ALDH6A1 – Aldedh domain-containing protein in Macaca fascicularis

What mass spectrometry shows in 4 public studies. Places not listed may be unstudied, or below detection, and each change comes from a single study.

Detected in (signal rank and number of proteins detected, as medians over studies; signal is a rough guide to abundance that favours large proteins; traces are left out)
- liver: no. 110 of 4300 (1 study)
- cerebral cortex: no. 470 of 5300 (1 study)
- spinal cord: no. 470 of 5200 (1 study)
- sperm: no. 680 of 1500 (1 study)

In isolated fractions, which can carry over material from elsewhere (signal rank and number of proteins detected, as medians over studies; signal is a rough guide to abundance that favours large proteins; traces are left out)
- cerebral cortex, synaptosomes: no. 290 of 7900 (1 study)